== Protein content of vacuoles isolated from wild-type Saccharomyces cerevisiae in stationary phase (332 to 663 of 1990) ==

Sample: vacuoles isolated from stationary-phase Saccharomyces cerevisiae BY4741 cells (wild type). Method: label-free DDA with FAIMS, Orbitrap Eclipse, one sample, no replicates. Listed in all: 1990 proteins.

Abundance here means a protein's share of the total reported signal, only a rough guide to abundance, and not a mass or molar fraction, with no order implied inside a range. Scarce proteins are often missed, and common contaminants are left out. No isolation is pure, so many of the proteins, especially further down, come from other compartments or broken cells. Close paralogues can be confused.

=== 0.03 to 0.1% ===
ADE3 (C-1-tetrahydrofolate synthase, cytoplasmic): usual location: cytoplasm and nucleus; ADH3 (Alcohol dehydrogenase 3, mitochondrial): usual location: mitochondrion; ADO1 (Adenosine kinase); AHP1 (Peroxiredoxin AHP1): usual location: cytoplasm; ALG11 (GDP-Man:Man(3)GlcNAc(2)-PP-Dol alpha-1,2-mannosyltransferase): usual location: endoplasmic reticulum; ALG5 (Dolichyl-phosphate beta-glucosyltransferase): usual location: endoplasmic reticulum; ATP15 (ATP synthase subunit epsilon, mitochondrial): usual location: mitochondrion; ATP17 (ATP synthase subunit f, mitochondrial): usual location: mitochondrion; ATP3 (ATP synthase subunit gamma, mitochondrial): usual location: mitochondrion; ATP4 (ATP synthase subunit 4, mitochondrial): usual location: mitochondrion; ATP5 (ATP synthase subunit 5, mitochondrial): usual location: mitochondrion; BBC1 (Myosin tail region-interacting protein MTI1): usual location: cytoplasm and cytoskeleton.
BCY1 (cAMP-dependent protein kinase regulatory subunit): usual location: cytoplasm and nucleus; BEM2 (GTPase-activating protein BEM2/IPL2); BPT1 (Bile pigment transporter 1): usual location: vacuole; CCT6 (T-complex protein 1 subunit zeta): usual location: cytoplasm; CCZ1 (Vacuolar fusion protein CCZ1): usual location: endosome and multivesicular body membrane; CDC42 (Cell division control protein 42): usual location: cell membrane; CDC48 (Cell division control protein 48): usual location: microsome and endoplasmic reticulum; CHC1 (Clathrin heavy chain): usual location: cytoplasmic vesicle membrane and membrane; CHO2 (Phosphatidylethanolamine N-methyltransferase): usual location: endoplasmic reticulum; CIS3 (Cell wall mannoprotein CIS3): usual location: secreted and cell wall; CKB2 (Casein kinase II subunit beta'); COQ5 (2-methoxy-6-polyprenyl-1,4-benzoquinol methylase, mitochondrial): usual location: mitochondrion.
COR1 (Cytochrome b-c1 complex subunit 1, mitochondrial): usual location: mitochondrion; COT1 (Vacuolar zinc transporter COT1): usual location: vacuole; CTR1 (Copper transport protein CTR1): usual location: cell membrane; CWH43 (Protein CWH43): usual location: cell membrane and endoplasmic reticulum; ECM38 (Glutathione hydrolase proenzyme): usual location: vacuole; EMC5 (ER membrane protein complex subunit 5): usual location: endoplasmic reticulum; ERG2 (C-8 sterol isomerase ERG2): usual location: endoplasmic reticulum; FAS1 (Fatty acid synthase subunit beta); FMP16 (Protein FMP16, mitochondrial): usual location: mitochondrion; FMP52 (Protein FMP52, mitochondrial): usual location: mitochondrion; FPR2 (Peptidyl-prolyl cis-trans isomerase FPR2): usual location: endoplasmic reticulum; FTH1 (Iron transporter FTH1): usual location: vacuole.
FUM1 (Fumarate hydratase, mitochondrial): usual location: mitochondrion and cytoplasm; GAS3 (Probable 1,3-beta-glucanosyltransferase GAS3): usual location: secreted and cell wall; GND1 (6-phosphogluconate dehydrogenase, decarboxylating 1): usual location: cytoplasm; GSP2 (GTP-binding nuclear protein GSP2/CNR2): usual location: nucleus; HNT1 (Adenosine 5'-monophosphoramidase HNT1); HOM2 (Aspartate-semialdehyde dehydrogenase): usual location: cytoplasm and cytosol; HSP150 (Cell wall mannoprotein HSP150): usual location: secreted and cell wall; IDH1 (Isocitrate dehydrogenase [NAD] subunit 1, mitochondrial): usual location: mitochondrion; IDH2 (Isocitrate dehydrogenase [NAD] subunit 2, mitochondrial): usual location: mitochondrion; IDP1 (Isocitrate dehydrogenase [NADP], mitochondrial): usual location: mitochondrion; IMP4 (U3 small nucleolar ribonucleoprotein protein IMP4): usual location: nucleus and nucleolus; IST2 (Increased sodium tolerance protein 2): usual location: cell membrane.
JEN1 (Carboxylic acid transporter protein homolog): usual location: membrane; KAP95 (Importin subunit beta-1): usual location: cytoplasm and nucleus; KRS1 (Lysine--tRNA ligase, cytoplasmic): usual location: cytoplasm; LAT1 (Dihydrolipoyllysine-residue acetyltransferase component of pyruvate dehydrogenase complex, mitochondrial): usual location: mitochondrion; MAM3 (Protein MAM3): usual location: vacuole; MET6 (5-methyltetrahydropteroyltriglutamate--homocysteine methyltransferase); MHP1 (MAP-homologous protein 1): usual location: cytoplasm and cytoskeleton; MLS1 (Malate synthase 1): usual location: peroxisome; MNR2 (Manganese resistance protein MNR2): usual location: membrane; NOP1 (rRNA 2'-O-methyltransferase fibrillarin): usual location: nucleus and nucleolus; NOP56 (Nucleolar protein 56): usual location: nucleus and nucleolus; NOP58 (Nucleolar protein 58): usual location: nucleus and nucleolus.
NUP133 (Nucleoporin NUP133): usual location: nucleus and nuclear pore complex; NVJ2 (Nucleus-vacuole junction protein 2): usual location: endoplasmic reticulum and nucleus; PCK1 (Phosphoenolpyruvate carboxykinase (ATP)); PDA1 (Pyruvate dehydrogenase E1 component subunit alpha, mitochondrial): usual location: mitochondrion; PDR5 (Pleiotropic ABC efflux transporter of multiple drugs): usual location: cell membrane; PEP3 (Vacuolar membrane protein PEP3): usual location: vacuole; PFK2 (ATP-dependent 6-phosphofructokinase subunit beta): usual location: cytoplasm and mitochondrion; PHB1 (Prohibitin-1): usual location: mitochondrion; PHO86 (Inorganic phosphate transporter PHO86): usual location: membrane; PMT1 (Dolichyl-phosphate-mannose--protein mannosyltransferase 1): usual location: endoplasmic reticulum; PMT7 (Probable dolichyl-phosphate-mannose--protein mannosyltransferase 7): usual location: endoplasmic reticulum; PNP1 (Purine nucleoside phosphorylase).
PSA1 (Mannose-1-phosphate guanyltransferase): usual location: cytoplasm; PSG1 (PMA1 stabilization in the Golgi protein 1): usual location: Golgi and cytoplasmic vesicle; PUT2 (Delta-1-pyrroline-5-carboxylate dehydrogenase, mitochondrial): usual location: mitochondrion; RFS1 (Protein RFS1): usual location: cytoplasm and membrane raft; RMD1 (Sporulation protein RMD1): usual location: cytoplasm; RNR2 (Ribonucleoside-diphosphate reductase small chain 1): usual location: nucleus; RNR4 (Ribonucleoside-diphosphate reductase small chain 2): usual location: nucleus; ROT2 (Glucosidase 2 subunit alpha): usual location: endoplasmic reticulum; RPL37A (Large ribosomal subunit protein eL37A): usual location: cytoplasm; RPL6A (Large ribosomal subunit protein eL6A): usual location: cytoplasm; RPS13 (Small ribosomal subunit protein uS15): usual location: cytoplasm; RPS1A (Small ribosomal subunit protein eS1A): usual location: cytoplasm.
RPS23A (Small ribosomal subunit protein uS12A): usual location: cytoplasm; RPS24A (Small ribosomal subunit protein eS24A): usual location: cytoplasm; RPS29A (Small ribosomal subunit protein uS14A): usual location: cytoplasm; RRP12 (Ribosomal RNA-processing protein 12): usual location: cytoplasm and nucleus; RSR1 (Ras-related protein RSR1): usual location: cell membrane; RTC3 (Restriction of telomere capping protein 3): usual location: cytoplasm and nucleus; SEC24 (Protein transport protein SEC24): usual location: cytoplasm and cytoplasmic vesicle; SEC61 (Protein transport protein SEC61): usual location: endoplasmic reticulum; SEC62 (Translocation protein SEC62): usual location: endoplasmic reticulum; SEC72 (Translocation protein SEC72): usual location: cytoplasm; SIS1 (Protein SIS1): usual location: cytoplasm and nucleus; SRP54 (Signal recognition particle subunit SRP54): usual location: cytoplasm and endoplasmic reticulum.
SSA2 (Heat shock protein SSA2): usual location: cytoplasm and secreted; SSE1 (Heat shock protein homolog SSE1): usual location: cytoplasm; STI1 (Heat shock protein STI1): usual location: cytoplasm; STT3 (Dolichyl-diphosphooligosaccharide--protein glycosyltransferase subunit STT3): usual location: endoplasmic reticulum; SWH1 (Oxysterol-binding protein homolog 1): usual location: Golgi and nucleus; TCO89 (Target of rapamycin complex 1 subunit TCO89): usual location: cell membrane and vacuole; TIF1 (ATP-dependent RNA helicase eIF4A): usual location: cytoplasm; TMA19 (Translationally-controlled tumor protein homolog): usual location: cytoplasm and cytoskeleton; TPK1 (cAMP-dependent protein kinase type 1): usual location: cytoplasm and nucleus; TSC13 (Very-long-chain enoyl-CoA reductase): usual location: endoplasmic reticulum; TY1B-PR1 (Transposon Ty1-PR1 Gag-Pol polyprotein): usual location: cytoplasm and nucleus; UBX3 (UBX domain-containing protein 3): usual location: cytoplasm.
URA2 (Multifunctional protein URA2): usual location: cytoplasm; VHC1 (Vacuolar cation-chloride cotransporter 1): usual location: vacuole; VPS13 (Intermembrane lipid transfer protein VPS13): usual location: endosome membrane and mitochondrion; VPS21 (Vacuolar protein sorting-associated protein 21): usual location: endosome membrane and mitochondrion; VPS30 (Vacuolar protein sorting-associated protein 30): usual location: endosome membrane and vacuole; VTC5 (Vacuole transporter chaperone complex subunit 5): usual location: vacuole; YBR056W (Uncharacterized glycosyl hydrolase YBR056W): usual location: mitochondrion; YEH1 (Sterol esterase 1): usual location: lipid droplet and membrane; YET1 (Endoplasmic reticulum transmembrane protein 1): usual location: endoplasmic reticulum; YET3 (Endoplasmic reticulum transmembrane protein 3): usual location: endoplasmic reticulum; YFR006W (Uncharacterized peptidase YFR006W): usual location: membrane; YLR225C (Uncharacterized SVF1-like protein YLR225C): usual location: cytoplasm.
YNL134C (Uncharacterized protein YNL134C); YPT6 (GTP-binding protein YPT6): usual location: cell membrane; ZRC1 (Vacuolar zinc transporter ZRC1): usual location: vacuole.

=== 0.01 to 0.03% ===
ACH1 (Acetyl-CoA hydrolase): usual location: cytoplasm; ADE1 (Phosphoribosylaminoimidazole-succinocarboxamide synthase); ADE13 (Adenylosuccinate lyase); ADE2 (Phosphoribosylaminoimidazole carboxylase); ADK1 (Adenylate kinase): usual location: cytoplasm and cytosol; AIM17 (Probable oxidoreductase AIM17): usual location: mitochondrion; ALA1 (Alanine--tRNA ligase, mitochondrial): usual location: cytoplasm and mitochondrion; APE2 (Aminopeptidase 2, mitochondrial): usual location: periplasm and cytoplasm; APE4 (Aspartyl aminopeptidase 4): usual location: cytoplasm and vacuole; ARA1 (D-arabinose dehydrogenase [NAD(P)+] heavy chain): usual location: cytoplasm; ASN2 (Asparagine synthetase [glutamine-hydrolyzing] 2); ATG22 (Autophagy-related protein 22): usual location: vacuole; AVT7 (Vacuolar amino acid transporter 7): usual location: vacuole; BAT1 (Branched-chain-amino-acid aminotransferase, mitochondrial): usual location: mitochondrion; BFR1 (Nuclear segregation protein BFR1); BNA5 (Kynureninase): usual location: cytoplasm and nucleus.
BXI1 (Bax inhibitor 1): usual location: endoplasmic reticulum and vacuole; CAM1 (Elongation factor 1-gamma 1): usual location: cytoplasm and nucleus; CAR2 (Ornithine aminotransferase): usual location: cytoplasm; CBF5 (H/ACA ribonucleoprotein complex subunit CBF5): usual location: nucleus and nucleolus; CDC25 (Cell division control protein 25): usual location: membrane; CDC60 (Leucine--tRNA ligase, cytoplasmic): usual location: cytoplasm; CDS1 (Phosphatidate cytidylyltransferase): usual location: endoplasmic reticulum and cytoplasmic vesicle; CKA2 (Casein kinase II subunit alpha'); CLC1 (Clathrin light chain): usual location: cytoplasmic vesicle membrane and membrane; COX6 (Cytochrome c oxidase subunit 6, mitochondrial): usual location: mitochondrion; CSR1 (Phosphatidylinositol transfer protein CSR1): usual location: cytoplasm and microsome; CST6 (ATF/CREB activator 2): usual location: nucleus; CUB1 (Cu(2+) suppressing and bleomycin sensitive protein 1): usual location: cytoplasm and nucleus; CYS4 (Cystathionine beta-synthase); DAK1 (Dihydroxyacetone kinase 1); DED1 (ATP-dependent RNA helicase DED1): usual location: cytoplasm.
DID2 (Vacuolar protein-sorting-associated protein 46): usual location: endosome membrane and endomembrane system; DPS1 (Aspartate--tRNA ligase, cytoplasmic): usual location: cytoplasm; ECM21 (Protein ECM21): usual location: cytoplasm; ECM29 (Proteasome component ECM29): usual location: cytoplasm and nucleus; EGD2 (Nascent polypeptide-associated complex subunit alpha): usual location: cytoplasm and nucleus; ELO1 (Fatty acid elongase 1): usual location: endoplasmic reticulum; EMC1 (ER membrane protein complex subunit 1): usual location: endoplasmic reticulum; EMC2 (ER membrane protein complex subunit 2): usual location: endoplasmic reticulum; EMI2 (Putative glucokinase-2): usual location: cytoplasm; ENA1 (Sodium/potassium exporting P-type ATPase 1): usual location: cell membrane; ENV7 (Serine/threonine-protein kinase ENV7): usual location: vacuole; ERG10 (Acetyl-CoA acetyltransferase): usual location: cytoplasm and cytosol; ERG20 (Farnesyl pyrophosphate synthase); ERG4 (Delta(24(24(1)))-sterol reductase ERG4): usual location: endoplasmic reticulum; ERJ5 (ER-localized J domain-containing protein 5): usual location: endoplasmic reticulum; ERP1 (Protein ERP1): usual location: endoplasmic reticulum.
ERP2 (Protein ERP2): usual location: endoplasmic reticulum; ERV29 (ER-derived vesicles protein ERV29): usual location: endoplasmic reticulum; ETR1 (Enoyl-[acyl-carrier-protein] reductase, mitochondrial): usual location: mitochondrion; EUG1 (Protein disulfide-isomerase EUG1): usual location: endoplasmic reticulum; FAS2 (Fatty acid synthase subunit alpha); FPR3 (Peptidyl-prolyl cis-trans isomerase): usual location: nucleus and nucleolus; FPR4 (FK506-binding protein 4): usual location: nucleus; GAR1 (H/ACA ribonucleoprotein complex subunit GAR1): usual location: nucleus and nucleolus; GCY1 (Glycerol 2-dehydrogenase (NADP(+))): usual location: cytoplasm; GET1 (Golgi to ER traffic protein 1): usual location: endoplasmic reticulum and Golgi; GGA2 (ADP-ribosylation factor-binding protein GGA2): usual location: Golgi; GLN1 (Glutamine synthetase): usual location: cytoplasm; GPA1 (Guanine nucleotide-binding protein alpha-1 subunit): usual location: cell membrane and endosome membrane; GPP1 (Glycerol-1-phosphate phosphohydrolase 1): usual location: cytoplasm and nucleus; GVP36 (Protein GVP36): usual location: Golgi; HEM1 (5-aminolevulinate synthase, mitochondrial): usual location: mitochondrion.
HMO1 (High mobility group protein 1): usual location: nucleus and nucleolus; HRI1 (Protein HRI1): usual location: cytoplasm and nucleus; HXT7 (High-affinity hexose transporter HXT7): usual location: membrane; HYP2 (Eukaryotic translation initiation factor 5A-1): usual location: cytoplasm; HYR1 (Glutathione peroxidase-like peroxiredoxin HYR1): usual location: cytoplasm and mitochondrion; IFA38 (Very-long-chain 3-oxoacyl-CoA reductase): usual location: endoplasmic reticulum; ILV3 (Dihydroxy-acid dehydratase, mitochondrial): usual location: mitochondrion; IMD3 (Inosine-5'-monophosphate dehydrogenase 3): usual location: cytoplasm; INH1 (F(1)-ATPase inhibitor IF(1), mitochondrial): usual location: mitochondrion; IVY1 (Protein IVY1): usual location: vacuole; KTR3 (Probable mannosyltransferase KTR3): usual location: membrane; LCB1 (Serine palmitoyltransferase 1): usual location: cytoplasm and endoplasmic reticulum; LCB2 (Serine palmitoyltransferase 2): usual location: cytoplasm and endoplasmic reticulum; LCL2 (Long chronological lifespan protein 2); LDH1 (Lipid droplet hydrolase 1): usual location: lipid droplet; LEU4 (2-isopropylmalate synthase): usual location: cytoplasm and mitochondrion.
LIP1 (Ceramide synthase subunit LIP1): usual location: endoplasmic reticulum; LSB6 (Phosphatidylinositol 4-kinase LSB6): usual location: cell membrane and vacuole; MDH2 (Malate dehydrogenase, cytoplasmic): usual location: cytoplasm; MDN1 (Midasin): usual location: nucleus and nucleolus; MEH1 (Protein MEH1): usual location: vacuole; MHO1 (MEMO1 family protein MHO1): usual location: cytoplasm and nucleus; MIR1 (Mitochondrial phosphate carrier protein): usual location: mitochondrion; MLC1 (Myosin light chain 1): usual location: bud neck and bud tip; MNN2 (Alpha-1,2-mannosyltransferase MNN2): usual location: Golgi; MNN5 (Alpha-1,2-mannosyltransferase MNN5): usual location: Golgi; MNS1 (Endoplasmic reticulum mannosyl-oligosaccharide 1,2-alpha-mannosidase): usual location: endoplasmic reticulum; MON2 (Protein MON2): usual location: Golgi; MPD2 (Protein disulfide isomerase MPD2): usual location: endoplasmic reticulum; MSC7 (Putative aldehyde dehydrogenase-like protein YHR039C): usual location: endoplasmic reticulum; MSS51 (Protein MSS51, mitochondrial): usual location: mitochondrion; MYO5 (Myosin-5): usual location: cytoplasm and cytoskeleton.
NOP9 (Nucleolar protein 9): usual location: nucleus and nucleolus; NSP1 (Nucleoporin NSP1): usual location: nucleus and nuclear pore complex; NSR1 (Nuclear localization sequence-binding protein): usual location: nucleus and nucleolus; NTF2 (Nuclear transport factor 2): usual location: cytoplasm; NYV1 (Vacuolar v-SNARE NYV1): usual location: vacuole; OST3 (Dolichyl-diphosphooligosaccharide--protein glycosyltransferase subunit 3): usual location: endoplasmic reticulum; PAA1 (Polyamine N-acetyltransferase 1): usual location: cytoplasm; PDX1 (Pyruvate dehydrogenase complex protein X component, mitochondrial): usual location: mitochondrion; PEP1 (Vacuolar protein sorting/targeting protein VPS10): usual location: Golgi and prevacuolar compartment membrane; PEP5 (E3 ubiquitin-protein ligase PEP5): usual location: vacuole; PEX11 (Peroxisomal membrane protein PMP27): usual location: peroxisome; PGA2 (Processing of GAS1 and ALP protein 2): usual location: endoplasmic reticulum and nucleus; PGA3 (Plasma membrane-associated coenzyme Q6 reductase PGA3): usual location: cell membrane and endoplasmic reticulum; PGC1 (Phosphatidylglycerol phospholipase C): usual location: mitochondrion and lipid droplet; PGM2 (Phosphoglucomutase 2): usual location: cytoplasm; PIB2 (Glutamine sensor PIB2): usual location: vacuole.
PMI40 (Mannose-6-phosphate isomerase): usual location: cytoplasm; PMT4 (Dolichyl-phosphate-mannose--protein mannosyltransferase 4): usual location: endoplasmic reticulum; POM152 (Nucleoporin POM152): usual location: nucleus and nuclear pore complex; POM33 (Pore membrane protein of 33 kDa): usual location: endoplasmic reticulum and nucleus; PPN2 (Zinc-dependent endopolyphosphatase): usual location: vacuole; PRX1 (Peroxiredoxin PRX1, mitochondrial): usual location: mitochondrion; PYC2 (Pyruvate carboxylase 2): usual location: cytoplasm; QCR10 (Cytochrome b-c1 complex subunit 10, mitochondrial): usual location: mitochondrion; RHO3 (GTP-binding protein RHO3): usual location: cell membrane; RPA135 (DNA-directed RNA polymerase I subunit RPA135): usual location: nucleus and nucleolus; RPL16A (Large ribosomal subunit protein uL13A): usual location: cytoplasm; RPL31B (Large ribosomal subunit protein eL31B): usual location: cytoplasm; RPL36A (Large ribosomal subunit protein eL36A): usual location: cytoplasm; RPL38 (Large ribosomal subunit protein eL38): usual location: cytoplasm; RPL42A (Large ribosomal subunit protein eL42A): usual location: cytoplasm; RPS15 (Small ribosomal subunit protein uS19): usual location: cytoplasm.
RPS22B (Small ribosomal subunit protein uS8B): usual location: cytoplasm; RPS26A (Small ribosomal subunit protein eS26A): usual location: cytoplasm; RPS29B (Small ribosomal subunit protein uS14B): usual location: cytoplasm; RTC5 (Restriction of telomere capping protein 5): usual location: cytoplasm; RVB1 (RuvB-like protein 1): usual location: nucleus; SAM1 (S-adenosylmethionine synthase 1); SBA1 (Co-chaperone protein SBA1); SBH1 (Protein transport protein SBH1): usual location: endoplasmic reticulum; SBP1 (Single-stranded nucleic acid-binding protein): usual location: cytoplasm and nucleus; SDH1 (Succinate dehydrogenase [ubiquinone] flavoprotein subunit, mitochondrial): usual location: mitochondrion; SEC13 (Protein transport protein SEC13): usual location: cytoplasmic vesicle and copii-coated vesicle membrane; SEC18 (Vesicular-fusion protein SEC18): usual location: cytoplasm; SEC21 (Coatomer subunit gamma): usual location: cytoplasm and Golgi; SEC23 (Protein transport protein SEC23): usual location: cytoplasmic vesicle and copii-coated vesicle membrane; SEH1 (Nucleoporin SEH1): usual location: nucleus and nuclear pore complex; SGT2 (Small glutamine-rich tetratricopeptide repeat-containing protein 2): usual location: cytoplasm.
SLM4 (Protein SLM4): usual location: vacuole; SNL1 (HSP70 co-chaperone SNL1): usual location: endoplasmic reticulum and nucleus; SNN1 (Biogenesis of lysosome-related organelles complex 1 subunit SNN1): usual location: endosome; SOD2 (Superoxide dismutase [Mn], mitochondrial): usual location: mitochondrion; SOP4 (Protein SOP4): usual location: endoplasmic reticulum; SPE3 (Spermidine synthase SPE3); SPT5 (Transcription elongation factor SPT5): usual location: nucleus and mitochondrion; SRP102 (Signal recognition particle receptor subunit beta): usual location: endoplasmic reticulum; STF1 (F(1)-ATPase inhibitor STF1, mitochondrial): usual location: mitochondrion; STL1 (Sugar transporter STL1): usual location: membrane; STM1 (Suppressor protein STM1): usual location: cytoplasm and nucleus; STV1 (V-type proton ATPase subunit a, Golgi isoform): usual location: endosome membrane and Golgi; SUI3 (Eukaryotic translation initiation factor 2 subunit beta): usual location: cytoplasm and cytosol; SUR2 (Sphingolipid C4-hydroxylase SUR2): usual location: endoplasmic reticulum; SWP1 (Dolichyl-diphosphooligosaccharide--protein glycosyltransferase subunit SWP1): usual location: endoplasmic reticulum; SYP1 (Suppressor of yeast profilin deletion): usual location: bud neck.
TAF12 (SAGA complex/transcription factor TFIID complex subunit TAF12): usual location: nucleus; TAF4 (Transcription initiation factor TFIID subunit 4): usual location: nucleus; TCB3 (Tricalbin-3): usual location: cell membrane and endoplasmic reticulum; TGL1 (Sterol esterase TGL1): usual location: lipid droplet and membrane; TGL3 (Triacylglycerol lipase 3): usual location: lipid droplet; TGL4 (Triacylglycerol lipase 4): usual location: lipid droplet; THR4 (Threonine synthase); THS1 (Threonine--tRNA ligase, cytoplasmic): usual location: cytoplasm; TMA10 (Translation machinery-associated protein 10): usual location: cytoplasm and nucleus; TOP2 (DNA topoisomerase 2): usual location: nucleus; TPM1 (Tropomyosin-1): usual location: cytoplasm and cytoskeleton; TRR1 (Thioredoxin reductase 1): usual location: cytoplasm and mitochondrion; TUF1 (Elongation factor Tu, mitochondrial): usual location: mitochondrion; TUL1 (Transmembrane E3 ubiquitin-protein ligase 1): usual location: Golgi; TUP1 (General transcriptional corepressor TUP1): usual location: nucleus; URA1 (Dihydroorotate dehydrogenase (fumarate)): usual location: cytoplasm.
URA4 (Dihydroorotase); URA5 (Orotate phosphoribosyltransferase 1); VAC14 (Vacuole morphology and inheritance protein 14): usual location: vacuole; VAC7 (Vacuolar segregation protein 7): usual location: vacuole; VAM6 (Vacuolar morphogenesis protein 6): usual location: vacuole; VMA16 (V-type proton ATPase subunit c''): usual location: vacuole; VPS15 (Serine/threonine-protein kinase VPS15): usual location: Golgi and endosome membrane; VPS16 (Vacuolar protein sorting-associated protein 16): usual location: cytoplasm and vacuole; VPS33 (Vacuolar protein sorting-associated protein 33): usual location: vacuole; VPS41 (Vacuolar protein sorting-associated protein 41): usual location: vacuole; YBR126W-A (Uncharacterized protein YBR126W-A): usual location: endoplasmic reticulum and membrane; YCK2 (Casein kinase I homolog 2): usual location: cell membrane; YCR023C (Major facilitator superfamily domain-containing protein YCR023C): usual location: membrane; YDR415C (Probable aminopeptidase YDR415C); YHB1 (Flavohemoprotein): usual location: cytoplasm; YHR202W (Uncharacterized protein YHR202W): usual location: vacuole.
YIM1 (Protein YIM1): usual location: lipid droplet and mitochondrion; YJL068C (S-formylglutathione hydrolase): usual location: cytoplasm; YKT6 (Synaptobrevin homolog YKT6): usual location: cell membrane; YLR179C (Uncharacterized protein YLR179C); YLR361C-A (Uncharacterized protein YLR361C-A); YMR31 (Alpha-ketoglutarate dehydrogenase subunit 4, mitochondrial): usual location: mitochondrion; YNK1 (Nucleoside diphosphate kinase): usual location: cytoplasm and mitochondrion; YPQ1 (Vacuolar lysine transporter YPQ1): usual location: vacuole; YPR010C-A (UPF0495 protein YPR010C-A): usual location: cytoplasm and membrane; YPR098C (Uncharacterized mitochondrial outer membrane protein YPR098C): usual location: mitochondrion; YPS1 (Aspartic proteinase 3): usual location: cell membrane; YPT1 (GTP-binding protein YPT1): usual location: endoplasmic reticulum and Golgi; YPT31 (GTP-binding protein YPT31/YPT8): usual location: Golgi; YPT52 (GTP-binding protein YPT52): usual location: cell membrane and endoplasmic reticulum; YPT53 (GTP-binding protein YPT53): usual location: cell membrane; ZRT3 (Zinc-regulated transporter 3): usual location: vacuole.
ZUO1 (Zuotin): usual location: cytoplasm.